Title: FA 22:4

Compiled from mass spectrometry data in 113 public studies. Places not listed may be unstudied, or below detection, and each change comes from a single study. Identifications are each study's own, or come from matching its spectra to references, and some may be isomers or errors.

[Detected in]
- blood plasma (Homo sapiens); 23 studies
- blood serum (Mus musculus); 8 studies
- blood serum (Homo sapiens); 7 studies
- blood plasma (Mus musculus); 7 studies
- liver (Mus musculus); 5 studies
- feces (Homo sapiens); 3 studies
- feces (Mus musculus); 3 studies
- lung (Mus musculus); 3 studies
- cerebral cortex (Mus musculus); 3 studies
- blood plasma (Rattus norvegicus); 3 studies
- skeletal muscle (Bos taurus); 2 studies
- urine (Homo sapiens); 2 studies
- liver (Homo sapiens); 2 studies
- heart (Mus musculus); 2 studies
- brain (Mus musculus); 2 studies
- kidney (Mus musculus); 2 studies
- skeletal muscle (Mus musculus); 2 studies
- basal ganglia (Mus musculus); 2 studies
- cerebellum (Mus musculus); 2 studies
- hippocampus (Mus musculus); 2 studies
- hypothalamus (Mus musculus); 2 studies
- medulla (Mus musculus); 2 studies
- midbrain (Mus musculus); 2 studies
- olfactory bulb (Mus musculus); 2 studies
- pons (Mus musculus); 2 studies
- thalamus (Mus musculus); 2 studies
- liver (Rattus norvegicus); 2 studies
- right ventricle (Rattus norvegicus); 2 studies
- cultured cells (Trypanosoma brucei brucei); 2 studies
- duodenum (Canis lupus familiaris); 1 study
- ileum (Canis lupus familiaris); 1 study
- colon (Canis lupus familiaris); 1 study
- rectum (Canis lupus familiaris); 1 study
- MDCK cells (Canis lupus familiaris); 1 study
- 1771 cells (Canis lupus familiaris); 1 study
- 17CM98 cells (Canis lupus familiaris); 1 study
- Abram cells (Canis lupus familiaris); 1 study
- Angus cells (Canis lupus familiaris); 1 study
- CML10C2 cells (Canis lupus familiaris); 1 study
- CML6M cells (Canis lupus familiaris); 1 study
- CMT12 cells (Canis lupus familiaris); 1 study
- CMT27 cells (Canis lupus familiaris); 1 study
- Cindy-HSA cells (Canis lupus familiaris); 1 study
- DH82 cells (Canis lupus familiaris); 1 study
- Den-HSA cells (Canis lupus familiaris); 1 study
- Gracie cells (Canis lupus familiaris); 1 study
- Nike cells (Canis lupus familiaris); 1 study
- OS24 cells (Canis lupus familiaris); 1 study
- OSA8 cells (Canis lupus familiaris); 1 study
- PARKS cells (Canis lupus familiaris); 1 study
- Yamane cells (Canis lupus familiaris); 1 study
- whole body (Haemonchus contortus); 1 study
- HEK293 cells (Homo sapiens); 1 study
- scalp (Homo sapiens); 1 study
- muscle (Homo sapiens); 1 study
- blood serum (Homo sapiens with Plasmodium falciparum); 1 study
- breast milk (Homo sapiens); 1 study
- hepatocytes (Homo sapiens); 1 study
- intestinal lumen (Homo sapiens); 1 study
- stool (Homo sapiens); 1 study
- fallopian tube epithelial cells (Homo sapiens); 1 study
- ovarian cancer cells (Homo sapiens); 1 study
- left ventricle (Homo sapiens); 1 study
- A549 cells (Homo sapiens); 1 study
- A549 cells (Homo sapiens with Rickettsia parkeri); 1 study
- umbilical cord blood plasma (Homo sapiens); 1 study
- HCT116 spheroids (Homo sapiens); 1 study
- HT-29 spheroids (Homo sapiens); 1 study
- red blood cells (Homo sapiens); 1 study
- blood (Homo sapiens); 1 study
- mammary epithelial stem-like cells (Homo sapiens); 1 study
- temporal cortex (Brodmann area 38) (Homo sapiens); 1 study
- HT-1080 cells (Homo sapiens); 1 study
- liver (Macaca fascicularis); 1 study
- blood serum (Macaca fascicularis); 1 study
- hepatic portal vein serum (Macaca fascicularis); 1 study
- brain (Mesocricetus auratus); 1 study
- adrenal gland (Mus musculus); 1 study
- brown adipose tissue (Mus musculus); 1 study
- ear skin (Mus musculus); 1 study
- eye (Mus musculus); 1 study
- small intestine (Mus musculus); 1 study
- testis (Mus musculus); 1 study
- white adipose tissue (Mus musculus); 1 study
- hindbrain (Mus musculus); 1 study
- epididymal adipose tissue (Mus musculus); 1 study
- blood (Mus musculus); 1 study
- bone marrow-derived macrophages (Mus musculus); 1 study
- small intestine contents (Mus musculus); 1 study
- blood plasma (Mus musculus with Plasmodium chabaudi); 1 study
- lung airways (Mus musculus); 1 study
- cultured kidney cells (Mus musculus); 1 study
- colon contents (Mus musculus); 1 study
- lung (Mus musculus with Mycobacterium tuberculosis); 1 study
- cecal contents (Mus musculus); 1 study
- colon mucosa (Mus musculus); 1 study
- inguinal adipose tissue (Mus musculus); 1 study
- perigonadal adipose tissue (Mus musculus); 1 study
- heart ventricle (Mus musculus); 1 study
- liver tumor (Mus musculus); 1 study
- extensor digitorum longus muscle (Mus musculus); 1 study
- soleus muscle (Mus musculus); 1 study
- gastrocnemius muscle (Mus musculus); 1 study
- cerebrum (Mus musculus); 1 study
- CD8+ T cells (Mus musculus); 1 study
- spleen (Myotis lucifugus); 1 study
- spleen (Myotis lucifugus with Pseudogymnoascus destructans); 1 study
- blood serum (Rattus norvegicus); 1 study
- hippocampus (Rattus norvegicus); 1 study
- lung (Rattus norvegicus); 1 study
- brown adipose tissue (Rattus norvegicus); 1 study
- white adipose tissue (Rattus norvegicus); 1 study
- kidney (Rattus norvegicus); 1 study
- heart (Rattus norvegicus); 1 study
- optic chiasm (Xenopus laevis); 1 study
- optic tectum (Xenopus laevis); 1 study
- feces (microbial community with Homo sapiens); 1 study

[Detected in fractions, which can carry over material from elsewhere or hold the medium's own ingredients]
- frontal cortex, extracellular vesicles (Homo sapiens); 1 study
- heart, mitochondria (Mus musculus); 1 study
- kidney cortex, mitochondria (Rattus norvegicus); 1 study

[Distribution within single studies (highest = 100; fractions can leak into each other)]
- Mus musculus: hypothalamus 100, thalamus 89, midbrain 84, pons 84, down to cerebellum 42

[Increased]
- phenylhydrazine vs mock, both on vitamin A deficient diet for 12 weeks, in blood plasma of adult C57BL/6 mice fed vitamin A deficient diet for 12 weeks: 1.7-fold (n=8)
- obesity without neuropathy vs lean controls, in blood plasma of obese adults vs blood plasma of lean adults without neuropathy: 1.5-fold (n=43)
- streptozotocin-induced diabetes (16 weeks) vs non-diabetic vehicle, in blood plasma of adult male FVB/NJ mice: 1.5-fold (n=6)
- diabetic kidney disease vs healthy control, in blood plasma of adult human donors: 1.5-fold (n=15)
- offspring high-fat diet vs control diet, mothers on control diet, in serum of adult male C57BL/6J mice: 1.7-fold (n=7)
- high fat diet vs control diet, in wild-type mice, in serum of 250-day-old female mice: 1.8-fold (n=6)
- Crohn's disease vs healthy control, in serum of human adults: 2-fold (n=32)
- low-fiber purified diet vs chow, both with anti-PD-1, in serum of female C57BL/6J mice bearing subcutaneous tumors: 2.4-fold (n=8)
- high-fat diet vs normal diet, in serum of 6-week-old female CB-17 SCID mice: 2.7-fold (n=5)
- TLR3 ligand vs untreated, in bone marrow-derived macrophages from C57BL/6J mice, wild-type: 1.5-fold (n=4)
- TLR4 ligand vs untreated, in bone marrow-derived macrophages from C57BL/6J mice, wild-type: 2-fold (n=4)
- Pgd knockout vs Pgd flox/flox control, in activated splenic CD8+ T cells from mice, cultured 24 h with anti-CD3, anti-CD28 and IL-2: 2.5-fold (n=3)
- 30 h after C. difficile challenge vs before challenge, in cecal content of cefoperazone-treated adult C57BL/6 mice: 2.3-fold (n=7)
- MMV688776 (0.5 µM, 5 h) vs DMSO, in cultured bloodstream-form Trypanosoma brucei brucei strain 427 cells: 2.5-fold (n=3)
- MMV688796 (0.5 µM, 5 h) vs DMSO, in cultured bloodstream-form Trypanosoma brucei brucei strain 427 cells: 3.7-fold (n=3)
- MIPS15 (1 µM, 5 h) vs DMSO, in cultured bloodstream-form Trypanosoma brucei brucei strain 427 cells: 2.2-fold (n=4)
- colorectal adenoma vs healthy controls, in human feces: 2.4-fold (n=30)
- Crohn disease vs healthy controls, in feces of adult humans: 2.7-fold (n=16)
- cardiomyocyte-specific Pla2g6 knockout vs wild type, both after transverse aortic constriction, in hearts of adult male C57BL/6J mice: 2.1-fold (n=5)
- 12 weeks after Mycobacterium tuberculosis infection vs uninfected, in lung of adult female BALB/c mice: 1.8-fold (n=5)

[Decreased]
- Fads2 knockout vs wild type, in adrenal gland of 8-10 week old male C57BL/6J mice: 11-fold (n=3)
- EPA-FFA vs control diet, in blood plasma of male F344 Pirc rats: 21-fold (n=7)
- low-dose TP-252 vs control diet, in blood plasma of male F344 Pirc rats: 12-fold (n=7)
- high-dose TP-252 vs control diet, in blood plasma of male F344 Pirc rats: quantified only in control (n=7)
- high-dose TP-252 plus naproxen vs control diet, in blood plasma of male F344 Pirc rats: quantified only in control (n=7)
- after meal vs before meal, control low-fat diet, in blood plasma of rats fed a low-fat control diet: 1.8-fold (n=10)
- TLR2 ligand (48 h) vs untreated, in bone marrow-derived macrophages from male C57BL/6J mice: 2-fold (n=4)
- TLR7 ligand (48 h) vs untreated, in bone marrow-derived macrophages from male C57BL/6J mice: 1.9-fold (n=4)
- TLR9 ligand (48 h) vs untreated, in bone marrow-derived macrophages from male C57BL/6J mice: 1.8-fold (n=4)
- TLR4 ligand (48 h) vs no ligand, both preloaded with acetylated LDL, in bone marrow-derived macrophages from male C57BL/6J mice: 1.7-fold (n=4)
- TLR7 ligand (48 h) vs no ligand, both preloaded with acetylated LDL, in bone marrow-derived macrophages from male C57BL/6J mice: 1.7-fold (n=4)
- TLR2 ligand (48 h) vs untreated, in bone marrow-derived macrophages differentiated in culture from C57BL/6J mice: 1.5-fold (n=4)
- TLR2 ligand (48 h) vs untreated, TRIF knockout, in bone marrow-derived macrophages from C57BL/6J mice: 1.7-fold (n=4)
- TLR4 ligand (48 h) vs untreated, TRIF knockout, in bone marrow-derived macrophages from C57BL/6J mice: 1.5-fold (n=3)
- Fads2 knockout vs wild type, in brain of 8-10 week old male C57BL/6J mice: 2.4-fold (n=3)
- Fads2 knockout vs wild type, in brown adipose tissue of 8-10 week old male C57BL/6J mice: 6.1-fold (n=3)
- 16 weeks vs 3 weeks old, in cerebellum of male and female C57BL/6NCrl mice: 1.8-fold (n=16)
- EPA-FFA vs control diet, in tumor-adjacent normal colon of male F344 Pirc rats: 5.2-fold (n=7)
- low-dose TP-252 vs control diet, in tumor-adjacent normal colon of male F344 Pirc rats: 3.7-fold (n=7)
- high-dose TP-252 vs control diet, in tumor-adjacent normal colon of male F344 Pirc rats: 11-fold (n=7)
- Fads2 knockout vs wild type, in ear skin of 8-10 week old male C57BL/6J mice: 2.7-fold (n=3)
- Fads2 knockout vs wild type, in eye of 8-10 week old male C57BL/6J mice: 2.4-fold (n=3)
- high-cellulose purified diet with 8% inulin vs low-fiber purified diet, both with anti-PD-1, in feces of female C57BL/6J mice bearing subcutaneous tumors: 2.2-fold (n=6)
- Fads2 knockout vs wild type, in kidney of 8-10 week old male C57BL/6J mice: 3.3-fold (n=3)
- Fads2 knockout vs wild type, in liver of 8-10 week old male C57BL/6J mice: 2-fold (n=3)
- Fads2 knockout vs wild type, in skeletal muscle of 8-10 week old male C57BL/6J mice: 2-fold (n=3)
- pasture-finished vs grain-finished, in cooked pectoralis profundus muscle of Black Angus cattle: 1.9-fold (n=18)
- Fads2 knockout vs wild type, in testis of 8-10 week old male C57BL/6J mice: 3.1-fold (n=3)
- Fads2 knockout vs wild type, in white adipose tissue of 8-10 week old male C57BL/6J mice: 2.2-fold (n=3)

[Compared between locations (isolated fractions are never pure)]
- cerebellum vs cerebral cortex, both 16 weeks old, in Mus musculus: 2.5-fold lower (n=16)
- cerebellum vs cerebral cortex, in brain regions of 92-week-old wild-type C57BL/6N mice: 1.7-fold lower (n=16)